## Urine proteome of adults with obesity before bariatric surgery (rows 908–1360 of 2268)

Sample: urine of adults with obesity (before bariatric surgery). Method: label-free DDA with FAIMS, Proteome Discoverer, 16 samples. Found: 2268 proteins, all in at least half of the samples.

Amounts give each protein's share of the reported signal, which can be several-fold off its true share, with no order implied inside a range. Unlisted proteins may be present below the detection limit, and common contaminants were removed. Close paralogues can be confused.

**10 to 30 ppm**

| Gene name | Accession | Protein |
| --- | --- | --- |
| ABCD3 | P28288 | ATP-binding cassette sub-family D member 3 |
| ACAT1 | P24752 | Acetyl-CoA acetyltransferase, mitochondrial |
| ACAT2 | Q9BWD1 | Acetyl-CoA acetyltransferase, cytosolic |
| ACLY | P53396 | ATP-citrate synthase |
| ACO2 | Q99798 | Aconitate hydratase, mitochondrial |
| ACOX1 | Q15067 | Peroxisomal acyl-coenzyme A oxidase 1 |
| ACTR1A | P61163 | Alpha-centractin |
| ADGRL2 | O95490 | Adhesion G protein-coupled receptor L2 |
| ADH6 | P28332 | Alcohol dehydrogenase 6 |
| ADIPOQ | Q15848 | Adiponectin |
| AHNAK2 | Q8IVF2 | Protein AHNAK2 |
| AHSA1 | O95433 | Activator of 90 kDa heat shock protein ATPase homolog 1 |
| AKR1C3 | P42330 | Aldo-keto reductase family 1 member C3 |
| AKR7A2 | O43488 | Aflatoxin B1 aldehyde reductase member 2 |
| AKR7A3 | O95154 | Aldo-keto reductase family 7 member A3 |
| ALDH2 | P05091 | Aldehyde dehydrogenase, mitochondrial |
| ALDH6A1 | Q02252 | Methylmalonate-semialdehyde/malonate-semialdehyde dehydrogenase [acylating], mitochondrial |
| ALDH7A1 | P49419 | Alpha-aminoadipic semialdehyde dehydrogenase |
| ALDOC | P09972 | Fructose-bisphosphate aldolase C |
| ALOX5AP | P20292 | Arachidonate 5-lipoxygenase-activating protein |
| ANG | P03950 | Angiogenin |
| ANXA7 | P20073 | Annexin A7 |
| AP1B1 | Q10567 | AP-1 complex subunit beta-1 |
| APEH | P13798 | Acylamino-acid-releasing enzyme |
| APLP2 | Q06481 | Amyloid beta precursor like protein 2 |
| APMAP | Q9HDC9 | Adipocyte plasma membrane-associated protein |
| APPL1 | Q9UKG1 | DCC-interacting protein 13-alpha |
| ARF4 | P18085 | ADP-ribosylation factor 4 |
| ARF5 | P84085 | ADP-ribosylation factor 5 |
| ARF6 | P62330 | ADP-ribosylation factor 6 |
| ARHGAP1 | Q07960 | Rho GTPase-activating protein 1 |
| ARHGEF10L | Q9HCE6 | Rho guanine nucleotide exchange factor 10-like protein |
| ARL8B | Q9NVJ2 | ADP-ribosylation factor-like protein 8B |
| ARPC3 | O15145 | Actin-related protein 2/3 complex subunit 3 |
| ARSB | P15848 | Arylsulfatase B |
| ASL | P04424 | Argininosuccinate lyase |
| ATIC | P31939 | Bifunctional purine biosynthesis protein ATIC |
| ATL3 | Q6DD88 | Atlastin-3 |
| ATP5PB | P24539 | ATP synthase peripheral stalk subunit b, mitochondrial |
| ATP6AP2 | O75787 | Renin receptor |
| ATP6V1H | Q9UI12 | V-type proton ATPase subunit H |
| BLMH | Q13867 | Bleomycin hydrolase |
| BLVRA | P53004 | Biliverdin reductase A |
| BPIFB1 | Q8TDL5 | BPI fold-containing family B member 1 |
| BPNT1 | O95861 | 3'(2'),5'-bisphosphate nucleotidase 1 |
| BSG | P35613 | Basigin |
| BST1 | Q10588 | ADP-ribosyl cyclase/cyclic ADP-ribose hydrolase 2 |
| C1S | P09871 | Complement C1s subcomponent |
| C5 | P01031 | Complement C5 |
| C8A | P07357 | Complement component C8 alpha chain |
| CADM3 | Q8N126 | Cell adhesion molecule 3 |
| CALB1 | P05937 | Calbindin |
| CAMK2D | Q13557 | Calcium/calmodulin-dependent protein kinase type II subunit delta |
| CAPNS1 | P04632 | Calpain small subunit 1 |
| CCT3 | P49368 | T-complex protein 1 subunit gamma |
| CD276 | Q5ZPR3 | CD276 antigen |
| CD33 | P20138 | Myeloid cell surface antigen CD33 |
| CDH15 | P55291 | Cadherin-15 |
| CDH5 | P33151 | Cadherin-5 |
| CEACAM1 | P13688 | Cell adhesion molecule CEACAM1 |
| CFHR1 | Q03591 | Complement factor H-related protein 1 |
| CGN | Q9P2M7 | Cingulin |
| CHIT1 | Q13231 | Chitotriosidase-1 |
| CHMP1A | Q9HD42 | Charged multivesicular body protein 1a |
| CHMP4A | Q9BY43 | Charged multivesicular body protein 4a |
| CHMP6 | Q96FZ7 | Charged multivesicular body protein 6 |
| CILP | O75339 | Cartilage intermediate layer protein 1 |
| CLCA1 | A8K7I4 | Calcium-activated chloride channel regulator 1 |
| CLIC4 | Q9Y696 | Chloride intracellular channel protein 4 |
| CLN5 | O75503 | Bis(monoacylglycero)phosphate synthase CLN5 |
| CLSTN1 | O94985 | Calsyntenin-1 |
| CNN2 | Q99439 | Calponin-2 |
| COASY | Q13057 | Bifunctional coenzyme A synthase |
| COL4A1 | P02462 | Collagen alpha-1(IV) chain |
| COLEC12 | Q5KU26 | Collectin-12 |
| COPB2 | P35606 | Coatomer subunit beta' |
| CORO1C | Q9ULV4 | Coronin-1C |
| COX4I1 | P13073 | Cytochrome c oxidase subunit 4 isoform 1, mitochondrial |
| CPA4 | Q9UI42 | Carboxypeptidase A4 |
| CRP | P02741 | C-reactive protein |
| CRTAC1 | Q9NQ79 | Cartilage acidic protein 1 |
| CRYBG1 | Q9Y4K1 | Beta/gamma crystallin domain-containing protein 1 |
| CRYM | Q14894 | Ketimine reductase mu-crystallin |
| CSRP1 | P21291 | Cysteine and glycine-rich protein 1 |
| CXCL12 | P48061 | Stromal cell-derived factor 1 |
| CYB5R3 | P00387 | NADH-cytochrome b5 reductase 3 |
| CYCS | P99999 | Cytochrome c |
| DAG1 | Q14118 | Dystroglycan 1 |
| DARS1 | P14868 | Aspartate--tRNA ligase, cytoplasmic |
| DCTN1 | Q14203 | Dynactin subunit 1 |
| DDB1 | Q16531 | DNA damage-binding protein 1 |
| DECR1 | Q16698 | 2,4-dienoyl-CoA reductase [(3E)-enoyl-CoA-producing], mitochondrial |
| DHRS2 | Q13268 | Dehydrogenase/reductase SDR family member 2, mitochondrial |
| DHRS9 | Q9BPW9 | Dehydrogenase/reductase SDR family member 9 |
| DIAPH1 | O60610 | Protein diaphanous homolog 1 |
| DLK1 | P80370 | Protein delta homolog 1 |
| DNAJA1 | P31689 | DnaJ homolog subfamily A member 1 |
| DNAJA2 | O60884 | DnaJ homolog subfamily A member 2 |
| DNAJC5 | Q9H3Z4 | DnaJ homolog subfamily C member 5 |
| DNPH1 | O43598 | 5-hydroxymethyl-dUMP N-hydrolase |
| DPP3 | Q9NY33 | Dipeptidyl peptidase 3 |
| DPYSL2 | Q16555 | Dihydropyrimidinase-related protein 2 |
| DUOX2 | Q9NRD8 | Dual oxidase 2 |
| DYNLL1 | P63167 | Dynein light chain 1, cytoplasmic |
| ECHS1 | P30084 | Enoyl-CoA hydratase, mitochondrial |
| EEA1 | Q15075 | Early endosome antigen 1 |
| EFHD2 | Q96C19 | EF-hand domain-containing protein D2 |
| EFNA1 | P20827 | Ephrin-A1 |
| EFNB1 | P98172 | Ephrin-B1 |
| EHD4 | Q9H223 | EH domain-containing protein 4 |
| EIF2S1 | P05198 | Eukaryotic translation initiation factor 2 subunit 1 |
| EIF3A | Q14152 | Eukaryotic translation initiation factor 3 subunit A |
| EIF3D | O15371 | Eukaryotic translation initiation factor 3 subunit D |
| EIF3E | P60228 | Eukaryotic translation initiation factor 3 subunit E |
| EIF3L | Q9Y262 | Eukaryotic translation initiation factor 3 subunit L |
| EIF4E | P06730 | Eukaryotic translation initiation factor 4E |
| EML2 | O95834 | Echinoderm microtubule-associated protein-like 2 |
| ENDOU | P21128 | Uridylate-specific endoribonuclease |
| EPHA1 | P21709 | Ephrin type-A receptor 1 |
| EPHA7 | Q15375 | Ephrin type-A receptor 7 |
| EPHB2 | P29323 | Ephrin type-B receptor 2 |
| EPHB3 | P54753 | Ephrin type-B receptor 3 |
| EPHX1 | P07099 | Epoxide hydrolase 1 |
| EPHX2 | P34913 | Bifunctional epoxide hydrolase 2 |
| EPRS1 | P07814 | Bifunctional glutamate/proline--tRNA ligase |
| EPS8 | Q12929 | Epidermal growth factor receptor kinase substrate 8 |
| ERLIN2 | O94905 | Erlin-2 |
| ESD | P10768 | S-formylglutathione hydrolase |
| F12 | P00748 | Coagulation factor XII |
| FAM3B | P58499 | Protein FAM3B |
| FCER2 | P06734 | Low affinity immunoglobulin epsilon Fc receptor |
| FDPS | P14324 | Farnesyl pyrophosphate synthase |
| FGFR2 | P21802 | Fibroblast growth factor receptor 2 |
| FH | P07954 | Fumarate hydratase, mitochondrial |
| FLOT1 | O75955 | Flotillin-1 |
| FREM2 | Q5SZK8 | FRAS1-related extracellular matrix protein 2 |
| FRK | P42685 | Tyrosine-protein kinase FRK |
| FTCD | O95954 | Formimidoyltransferase-cyclodeaminase |
| GALNS | P34059 | N-acetylgalactosamine-6-sulfatase |
| GARS1 | P41250 | Glycine--tRNA ligase |
| GATM | P50440 | Glycine amidinotransferase, mitochondrial |
| GBP2 | P32456 | Guanylate-binding protein 2 |
| GBP4 | Q96PP9 | Guanylate-binding protein 4 |
| GINM1 | Q9NU53 | Glycoprotein integral membrane protein 1 |
| GLO1 | Q04760 | Lactoylglutathione lyase |
| GNAI2 | P04899 | Guanine nucleotide-binding protein G(i) subunit alpha-2 |
| GNAI3 | P08754 | Guanine nucleotide-binding protein G(i) subunit alpha-3 |
| GP5 | P40197 | Platelet glycoprotein V |
| GPC1 | P35052 | Glypican-1 |
| GSS | P48637 | Glutathione synthetase |
| GSTM1 | P09488 | Glutathione S-transferase Mu 1 |
| H1-10 | Q92522 | Histone H1.10 |
| HADH | Q16836 | Hydroxyacyl-coenzyme A dehydrogenase, mitochondrial |
| HARS1 | P12081 | Histidine--tRNA ligase, cytoplasmic |
| HDGF | P51858 | Hepatoma-derived growth factor |
| HDLBP | Q00341 | Vigilin |
| HEBP2 | Q9Y5Z4 | Heme-binding protein 2 |
| HGFAC | Q04756 | Hepatocyte growth factor activator serine protease |
| HK3 | P52790 | Hexokinase-3 |
| HLA-B | P01889 | HLA class I histocompatibility antigen, B alpha chain |
| HM13 | Q8TCT9 | Signal peptide peptidase |
| HMGA1 | P17096 | High mobility group protein HMG-I/HMG-Y |
| HMGN1 | P05114 | Non-histone chromosomal protein HMG-14 |
| HMGN2 | P05204 | Non-histone chromosomal protein HMG-17 |
| HNRNPD | Q14103 | Heterogeneous nuclear ribonucleoprotein D0 |
| HNRNPH1 | P31943 | Heterogeneous nuclear ribonucleoprotein H |
| HNRNPUL2 | Q1KMD3 | Heterogeneous nuclear ribonucleoprotein U-like protein 2 |
| HPGD | P15428 | 15-hydroxyprostaglandin dehydrogenase [NAD(+)] |
| HSD17B10 | Q99714 | 3-hydroxyacyl-CoA dehydrogenase type-2 |
| HSD17B12 | Q53GQ0 | Very-long-chain 3-oxoacyl-CoA reductase |
| HYAL1 | Q12794 | Hyaluronidase-1 |
| HYOU1 | Q9Y4L1 | Hypoxia up-regulated protein 1 |
| ICAM1 | P05362 | Intercellular adhesion molecule 1 |
| ICAM2 | P13598 | Intercellular adhesion molecule 2 |
| IDE | P14735 | Insulin-degrading enzyme |
| IFNAR2 | P48551 | Interferon alpha/beta receptor 2 |
| IGFALS | P35858 | Insulin-like growth factor-binding protein complex acid labile subunit |
| IGFBP3 | P17936 | Insulin-like growth factor-binding protein 3 |
| IGFBP6 | P24592 | Insulin-like growth factor-binding protein 6 |
| IGHV2-26 | A0A0B4J1V2 | Immunoglobulin heavy variable 2-26 |
| IGHV3-15 | A0A0B4J1V0 | Immunoglobulin heavy variable 3-15 |
| IGHV3-38 | A0A0C4DH36 | Probable non-functional immunoglobulin heavy variable 3-38 |
| IGHV3-49 | A0A0A0MS15 | Immunoglobulin heavy variable 3-49 |
| IGLC7 | A0M8Q6 | Immunoglobulin lambda constant 7 |
| IGLV1-40 | P01703 | Immunoglobulin lambda variable 1-40 |
| IGLV2-18 | A0A075B6J9 | Immunoglobulin lambda variable 2-18 |
| IGLV2-23 | P01705 | Immunoglobulin lambda variable 2-23 |
| IL10RB | Q08334 | Interleukin-10 receptor subunit beta |
| IL1R2 | P27930 | Interleukin-1 receptor type 2 |
| IL1RAP | Q9NPH3 | Interleukin-1 receptor accessory protein |
| IL36A | Q9UHA7 | Interleukin-36 alpha |
| ILVBL | A1L0T0 | 2-hydroxyacyl-CoA lyase 2 |
| INA | Q16352 | Alpha-internexin |
| INAFM2 | P0DMQ5 | Putative transmembrane protein INAFM2 |
| ISLR | O14498 | Immunoglobulin superfamily containing leucine-rich repeat protein |
| ITGAM | P11215 | Integrin alpha-M |
| ITGB2 | P05107 | Integrin beta-2 |
| JAM3 | Q9BX67 | Junctional adhesion molecule C |
| KIF12 | Q96FN5 | Kinesin-like protein KIF12 |
| KIF5B | P33176 | Kinesin-1 heavy chain |
| KIRREL1 | Q96J84 | Kin of IRRE-like protein 1 |
| LAMC1 | P11047 | Laminin subunit gamma-1 |
| LAP3 | P28838 | Cytosol aminopeptidase |
| LASP1 | Q14847 | LIM and SH3 domain protein 1 |
| LBP | P18428 | Lipopolysaccharide-binding protein |
| LBR | Q14739 | Delta(14)-sterol reductase LBR |
| LCAT | P04180 | Phosphatidylcholine-sterol acyltransferase |
| LGALS3 | P17931 | Galectin-3 |
| LGMN | Q99538 | Legumain |
| LILRA5 | A6NI73 | Leukocyte immunoglobulin-like receptor subfamily A member 5 |
| LILRB4 | Q8NHJ6 | Leukocyte immunoglobulin-like receptor subfamily B member 4 |
| LTBP2 | Q14767 | Latent-transforming growth factor beta-binding protein 2 |
| LYPLA1 | O75608 | Acyl-protein thioesterase 1 |
| MAB21L4 | Q08AI8 | Protein mab-21-like 4 |
| MADCAM1 | Q13477 | Mucosal addressin cell adhesion molecule 1 |
| MAPK1 | P28482 | Mitogen-activated protein kinase 1 |
| ME1 | P48163 | NADP-dependent malic enzyme |
| MGAT5 | Q09328 | Alpha-1,6-mannosylglycoprotein 6-beta-N-acetylglucosaminyltransferase A |
| MIEN1 | Q9BRT3 | Migration and invasion enhancer 1 |
| MIF | P14174 | Macrophage migration inhibitory factor |
| MINPP1 | Q9UNW1 | Multiple inositol polyphosphate phosphatase 1 |
| MMP8 | P22894 | Neutrophil collagenase |
| MT-CO2 | P00403 | Cytochrome c oxidase subunit 2 |
| MTPN | P58546 | Myotrophin |
| MUC21 | Q5SSG8 | Mucin-21 |
| MUC5AC | P98088 | Mucin-5AC |
| MYH2 | Q9UKX2 | Myosin-2 |
| MYO1D | O94832 | Unconventional myosin-Id |
| MYO1F | O00160 | Unconventional myosin-If |
| MYOC | Q99972 | Myocilin |
| NARS1 | O43776 | Asparagine--tRNA ligase, cytoplasmic |
| NCF1B | A6NI72 | Putative neutrophil cytosol factor 1B |
| NCF4 | Q15080 | Neutrophil cytosol factor 4 |
| NCKAP1 | Q9Y2A7 | Nck-associated protein 1 |
| NCSTN | Q92542 | Nicastrin |
| NDUFV1 | P49821 | NADH dehydrogenase [ubiquinone] flavoprotein 1, mitochondrial |
| NECTIN1 | Q15223 | Nectin-1 |
| NEO1 | Q92859 | Neogenin |
| NHLRC3 | Q5JS37 | NHL repeat-containing protein 3 |
| NIBAN1 | Q9BZQ8 | Protein Niban 1 |
| NIPBL | Q6KC79 | Nipped-B-like protein |
| NMT2 | O60551 | Glycylpeptide N-tetradecanoyltransferase 2 |
| NPM1 | P06748 | Nucleophosmin |
| NPR3 | P17342 | Atrial natriuretic peptide receptor 3 |
| NQO2 | P16083 | Ribosyldihydronicotinamide dehydrogenase [quinone] |
| NSF | P46459 | Vesicle-fusing ATPase |
| OGFOD3 | Q6PK18 | 2-oxoglutarate and iron-dependent oxygenase domain-containing protein 3 |
| OLA1 | Q9NTK5 | Obg-like ATPase 1 |
| PABPC1 | P11940 | Polyadenylate-binding protein 1 |
| PAFAH1B1 | P43034 | Platelet-activating factor acetylhydrolase IB subunit beta |
| PAPPA2 | Q9BXP8 | Pappalysin-2 |
| PBLD | P30039 | Phenazine biosynthesis-like domain-containing protein |
| PCOLCE | Q15113 | Procollagen C-endopeptidase enhancer 1 |
| PCYOX1 | Q9UHG3 | Prenylcysteine oxidase 1 |
| PDCD10 | Q9BUL8 | Programmed cell death protein 10 |
| PDCD1LG2 | Q9BQ51 | Programmed cell death 1 ligand 2 |
| PDIA4 | P13667 | Protein disulfide-isomerase A4 |
| PDLIM1 | O00151 | PDZ and LIM domain protein 1 |
| PDLIM2 | Q96JY6 | PDZ and LIM domain protein 2 |
| PDLIM5 | Q96HC4 | PDZ and LIM domain protein 5 |
| PDXK | O00764 | Pyridoxal kinase |
| PEBP4 | Q96S96 | Phosphatidylethanolamine-binding protein 4 |
| PECAM1 | P16284 | Platelet endothelial cell adhesion molecule |
| PEPD | P12955 | Xaa-Pro dipeptidase |
| PFKFB2 | O60825 | 6-phosphofructo-2-kinase/fructose-2,6-bisphosphatase 2 |
| PHB1 | P35232 | Prohibitin 1 |
| PI3 | P19957 | Elafin |
| PKLR | P30613 | Pyruvate kinase PKLR |
| PLBD1 | Q6P4A8 | Phospholipase B-like 1 |
| PLCD1 | P51178 | 1-phosphatidylinositol 4,5-bisphosphate phosphodiesterase delta-1 |
| PLIN3 | O60664 | Perilipin-3 |
| PLSCR1 | O15162 | Phospholipid scramblase 1 |
| PLXDC1 | Q8IUK5 | Plexin domain-containing protein 1 |
| POR | P16435 | NADPH--cytochrome P450 reductase |
| PPIC | P45877 | Peptidyl-prolyl cis-trans isomerase C |
| PPIF | P30405 | Peptidyl-prolyl cis-trans isomerase F, mitochondrial |
| PPP1R21 | Q6ZMI0 | Protein phosphatase 1 regulatory subunit 21 |
| PPP1R7 | Q15435 | Protein phosphatase 1 regulatory subunit 7 |
| PPT2 | Q9UMR5 | Lysosomal thioesterase PPT2 |
| PREP | P48147 | Prolyl endopeptidase |
| PRKAR2A | P13861 | cAMP-dependent protein kinase type II-alpha regulatory subunit |
| PRKDC | P78527 | DNA-dependent protein kinase catalytic subunit |
| PRPF19 | Q9UMS4 | Pre-mRNA-processing factor 19 |
| PRSS22 | Q9GZN4 | Brain-specific serine protease 4 |
| PRXL2A | Q9BRX8 | Peroxiredoxin-like 2A |
| PSMA5 | P28066 | Proteasome subunit alpha type-5 |
| PSMB1 | P20618 | Proteasome subunit beta type-1 |
| PSMB2 | P49721 | Proteasome subunit beta type-2 |
| PSMB6 | P28072 | Proteasome subunit beta type-6 |
| PSMB7 | Q99436 | Proteasome subunit beta type-7 |
| PSMB8 | P28062 | Proteasome subunit beta type-8 |
| PSMC4 | P43686 | 26S proteasome regulatory subunit 6B |
| PSMC6 | P62333 | 26S proteasome regulatory subunit 10B |
| PTGFRN | Q9P2B2 | Prostaglandin F2 receptor negative regulator |
| PTPN6 | P29350 | Tyrosine-protein phosphatase non-receptor type 6 |
| PURA | Q00577 | Transcriptional activator protein Pur-alpha |
| PXDN | Q92626 | Peroxidasin homolog |
| QARS1 | P47897 | Glutamine--tRNA ligase |
| QPRT | Q15274 | Nicotinate-nucleotide pyrophosphorylase [carboxylating] |
| RAB18 | Q9NP72 | Ras-related protein Rab-18 |
| RAB27A | P51159 | Ras-related protein Rab-27A |
| RAB2A | P61019 | Ras-related protein Rab-2A |
| RAB35 | Q15286 | Ras-related protein Rab-35 |
| RAB3D | O95716 | Ras-related protein Rab-3D |
| RAB5B | P61020 | Ras-related protein Rab-5B |
| RAD23B | P54727 | UV excision repair protein RAD23 homolog B |
| RARRES2 | Q99969 | Retinoic acid receptor responder protein 2 |
| RBBP9 | O75884 | Serine hydrolase RBBP9 |
| RCN1 | Q15293 | Reticulocalbin-1 |
| RDH12 | Q96NR8 | Retinol dehydrogenase 12 |
| RETN | Q9HD89 | Resistin |
| RNH1 | P13489 | Ribonuclease inhibitor |
| RNPEP | Q9H4A4 | Aminopeptidase B |
| RPL11 | P62913 | Large ribosomal subunit protein uL5 |
| RPL12 | P30050 | Large ribosomal subunit protein uL11 |
| RPL13A | P40429 | Large ribosomal subunit protein uL13 |
| RPL14 | P50914 | Large ribosomal subunit protein eL14 |
| RPL21 | P46778 | Large ribosomal subunit protein eL21 |
| RPL22 | P35268 | Large ribosomal subunit protein eL22 |
| RPL23 | P62829 | Large ribosomal subunit protein uL14 |
| RPL23A | P62750 | Large ribosomal subunit protein uL23 |
| RPL24 | P83731 | Large ribosomal subunit protein eL24 |
| RPL26 | P61254 | Large ribosomal subunit protein uL24 |
| RPL30 | P62888 | Large ribosomal subunit protein eL30 |
| RPL31 | P62899 | Large ribosomal subunit protein eL31 |
| RPL34 | P49207 | Large ribosomal subunit protein eL34 |
| RPL35 | P42766 | Large ribosomal subunit protein uL29 |
| RPL36A | P83881 | Large ribosomal subunit protein eL42 |
| RPLP2 | P05387 | Large ribosomal subunit protein P2 |
| RPN2 | P04844 | Dolichyl-diphosphooligosaccharide--protein glycosyltransferase subunit 2 |
| RPS13 | P62277 | Small ribosomal subunit protein uS15 |
| RPS15 | P62841 | Small ribosomal subunit protein uS19 |
| RPS20 | P60866 | Small ribosomal subunit protein uS10 |
| RPSA2 | A0A8I5KQE6 | Small ribosomal subunit protein uS2B |
| RSL1D1 | O76021 | Ribosomal L1 domain-containing protein 1 |
| RTN4 | Q9NQC3 | Reticulon-4 |
| RTN4RL2 | Q86UN3 | Reticulon-4 receptor-like 2 |
| RUFY1 | Q96T51 | RUN and FYVE domain-containing protein 1 |
| S100A12 | P80511 | Protein S100-A12 |
| S100P | P25815 | Protein S100-P |
| SARG | Q9BW04 | Specifically androgen-regulated gene protein |
| SDF4 | Q9BRK5 | 45 kDa calcium-binding protein |
| SEC61A1 | P61619 | Protein transport protein Sec61 subunit alpha isoform 1 |
| SELL | P14151 | L-selectin |
| SEMG1 | P04279 | Semenogelin-1 |
| SEPTIN7 | Q16181 | Septin-7 |
| SEPTIN8 | Q92599 | Septin-8 |
| SERBP1 | Q8NC51 | SERPINE1 mRNA-binding protein 1 |
| SET | Q01105 | Protein SET |
| SF3B3 | Q15393 | Splicing factor 3B subunit 3 |
| SFPQ | P23246 | Splicing factor, proline- and glutamine-rich |
| SH3GL1 | Q99961 | Endophilin-A2 |
| SLC25A3 | Q00325 | Solute carrier family 25 member 3 |
| SLC3A2 | P08195 | Amino acid transporter heavy chain SLC3A2 |
| SLC4A1 | P02730 | Band 3 anion transport protein |
| SLC4A4 | Q9Y6R1 | Electrogenic sodium bicarbonate cotransporter 1 |
| SLPI | P03973 | Antileukoproteinase |
| SMPDL3B | Q92485 | Acid sphingomyelinase-like phosphodiesterase 3b |
| SND1 | Q7KZF4 | Staphylococcal nuclease domain-containing protein 1 |
| SNX2 | O60749 | Sorting nexin-2 |
| SOD2 | P04179 | Superoxide dismutase [Mn], mitochondrial |
| SPCS2 | Q15005 | Signal peptidase complex subunit 2 |
| SPTB | P11277 | Spectrin beta chain, erythrocytic |
| SPTBN1 | Q01082 | Spectrin beta chain, non-erythrocytic 1 |
| ST6GAL1 | P15907 | Beta-galactoside alpha-2,6-sialyltransferase 1 |
| STAT1 | P42224 | Signal transducer and activator of transcription 1-alpha/beta |
| STAT3 | P40763 | Signal transducer and activator of transcription 3 |
| STC1 | P52823 | Stanniocalcin-1 |
| SUCLA2 | Q9P2R7 | Succinate--CoA ligase [ADP-forming] subunit beta, mitochondrial |
| SUCLG2 | Q96I99 | Succinate--CoA ligase [GDP-forming] subunit beta, mitochondrial |
| SUSD5 | O60279 | Sushi domain-containing protein 5 |
| SYNCRIP | O60506 | Heterogeneous nuclear ribonucleoprotein Q |
| SYPL1 | Q16563 | Synaptophysin-like protein 1 |
| TARS1 | P26639 | Threonine--tRNA ligase 1, cytoplasmic |
| TCN1 | P20061 | Transcobalamin-1 |
| TECR | Q9NZ01 | Very-long-chain enoyl-CoA reductase |
| TES | Q9UGI8 | Testin |
| TFF2 | Q03403 | Trefoil factor 2 |
| TJP1 | Q07157 | Tight junction protein 1 |
| TJP2 | Q9UDY2 | Tight junction protein 2 |
| TMBIM1 | Q969X1 | Protein lifeguard 3 |
| TMED10 | P49755 | Transmembrane emp24 domain-containing protein 10 |
| TMED2 | Q15363 | Transmembrane emp24 domain-containing protein 2 |
| TMEM43 | Q9BTV4 | Transmembrane protein 43 |
| TMOD1 | P28289 | Tropomodulin-1 |
| TMPRSS2 | O15393 | Transmembrane protease serine 2 |
| TP53I3 | Q53FA7 | Quinone oxidoreductase PIG3 |
| TPRG1 | Q6ZUI0 | Tumor protein p63-regulated gene 1 protein |
| TRHDE | Q9UKU6 | Thyrotropin-releasing hormone-degrading ectoenzyme |
| TRIM25 | Q14258 | E3 ubiquitin/ISG15 ligase TRIM25 |
| TRIP10 | Q15642 | Cdc42-interacting protein 4 |
| TSPO | P30536 | Translocator protein |
| TTLL12 | Q14166 | Tubulin--tyrosine ligase-like protein 12 |
| TTYH3 | Q9C0H2 | Protein tweety homolog 3 |
| TUBB | P07437 | Tubulin beta chain |
| TWF2 | Q6IBS0 | Twinfilin-2 |
| TWSG1 | Q9GZX9 | Twisted gastrulation protein homolog 1 |
| TXNL1 | O43396 | Thioredoxin-like protein 1 |
| UBA6 | A0AVT1 | Ubiquitin-like modifier-activating enzyme 6 |
| UBE2N | P61088 | Ubiquitin-conjugating enzyme E2 N |
| UGDH | O60701 | UDP-glucose 6-dehydrogenase |
| UPK2 | O00526 | Uroplakin-2 |
| UPP1 | Q16831 | Uridine phosphorylase 1 |
| UQCRC2 | P22695 | Cytochrome b-c1 complex subunit 2, mitochondrial |
| USP9X | Q93008 | Ubiquitin carboxyl-terminal hydrolase 9X |
| VIL1 | P09327 | Villin-1 |
| VPS35 | Q96QK1 | Vacuolar protein sorting-associated protein 35 |
| VWF | P04275 | von Willebrand factor |
| WASL | O00401 | Actin nucleation-promoting factor WASL |
| XRCC5 | P13010 | X-ray repair cross-complementing protein 5 |
| XRCC6 | P12956 | X-ray repair cross-complementing protein 6 |
| YARS1 | P54577 | Tyrosine--tRNA ligase, cytoplasmic |
| YKT6 | O15498 | Synaptobrevin homolog YKT6 |
| YOD1 | Q5VVQ6 | Ubiquitin thioesterase OTU1 |

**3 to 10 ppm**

| Symbol | Accession | Protein name |
| --- | --- | --- |
| ACAA2 | P42765 | 3-ketoacyl-CoA thiolase, mitochondrial |
| ACSM2A | Q08AH3 | Acyl-coenzyme A synthetase ACSM2A, mitochondrial |
| ALDH4A1 | P30038 | Delta-1-pyrroline-5-carboxylate dehydrogenase, mitochondrial |
| AOX1 | Q06278 | Aldehyde oxidase |
| B3GNT2 | Q9NY97 | N-acetyllactosaminide beta-1,3-N-acetylglucosaminyltransferase 2 |
| BHMT2 | Q9H2M3 | S-methylmethionine--homocysteine S-methyltransferase BHMT2 |
| BICDL2 | A1A5D9 | BICD family-like cargo adapter 2 |
| CCDC6 | Q16204 | Coiled-coil domain-containing protein 6 |
| CMAS | Q8NFW8 | N-acylneuraminate cytidylyltransferase |
| CRYZ | Q08257 | Quinone oxidoreductase |
| CYB5R2 | Q6BCY4 | NADH-cytochrome b5 reductase 2 |
| CYBB | P04839 | NADPH oxidase 2 |
| DDX39B | Q13838 | Spliceosome RNA helicase DDX39B |
| FAM83H | Q6ZRV2 | Protein FAM83H |
| GALM | Q96C23 | Galactose mutarotase |
| GBE1 | Q04446 | 1,4-alpha-glucan-branching enzyme |
| GSTA2 | P09210 | Glutathione S-transferase A2 |
| HAGH | Q16775 | Hydroxyacylglutathione hydrolase, mitochondrial |
| HAVCR2 | Q8TDQ0 | Hepatitis A virus cellular receptor 2 |
| HBD | P02042 | Hemoglobin subunit delta |
| HSDL2 | Q6YN16 | Hydroxysteroid dehydrogenase-like protein 2 |
| IFITM3 | Q01628 | Interferon-induced transmembrane protein 3 |
| IGHV1-69D | A0A0B4J2H0 | Immunoglobulin heavy variable 1-69D |
| LRRFIP1 | Q32MZ4 | Leucine-rich repeat flightless-interacting protein 1 |
| LSP1 | P33241 | Lymphocyte-specific protein 1 |
| MAP2K1 | Q02750 | Dual specificity mitogen-activated protein kinase kinase 1 |
| MYO1E | Q12965 | Unconventional myosin-Ie |
| PSAP | P07602 | Prosaposin |
| PSMD2 | Q13200 | 26S proteasome non-ATPase regulatory subunit 2 |
| RAP2B | P61225 | Ras-related protein Rap-2b |
| RHOG | P84095 | Rho-related GTP-binding protein RhoG |
| RP2 | O75695 | Protein XRP2 |
| RPL27 | P61353 | Large ribosomal subunit protein eL27 |
| RPL8 | P62917 | Large ribosomal subunit protein uL2 |
| SPRYD4 | Q8WW59 | SPRY domain-containing protein 4 |
| STK39 | Q9UEW8 | STE20/SPS1-related proline-alanine-rich protein kinase |
| UNC13D | Q70J99 | Protein unc-13 homolog D |
| VAPA | Q9P0L0 | Vesicle-associated membrane protein-associated protein A |
| VWA1 | Q6PCB0 | von Willebrand factor A domain-containing protein 1 |